== Pseudomonas putida ompR (DNA-binding dual transcriptional regulator OmpR) ==

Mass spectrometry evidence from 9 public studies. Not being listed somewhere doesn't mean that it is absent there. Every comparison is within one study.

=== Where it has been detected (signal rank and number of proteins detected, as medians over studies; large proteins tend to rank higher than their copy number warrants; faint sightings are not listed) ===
cultured cells: #540 of 2100 (8 studies, middle half 450 to 580)

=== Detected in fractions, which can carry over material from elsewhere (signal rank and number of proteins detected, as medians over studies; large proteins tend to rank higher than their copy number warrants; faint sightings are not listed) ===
cultured cells, membranes: #360 of 2400 (1 study)

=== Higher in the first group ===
Pseudomonas putida KT2440 strain HGL0496 cultured in M9 glucose medium; isoprenol vs no isoprenol: 1.6x (n=3)
Pseudomonas putida KT2440 strain HGL0500 cultured in M9 glucose medium; isoprenol vs no isoprenol: 1.5x (n=3)
Pseudomonas putida KT2440 strain HGL0638 cultured in M9 glucose medium; isoprenol vs no isoprenol: 1.7x (n=3)

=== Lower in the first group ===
Pseudomonas putida KT2440 cultures; CRISPRi of PP_0226, PP_2339, PP_3365 vs control strain: 1.5x (n=3)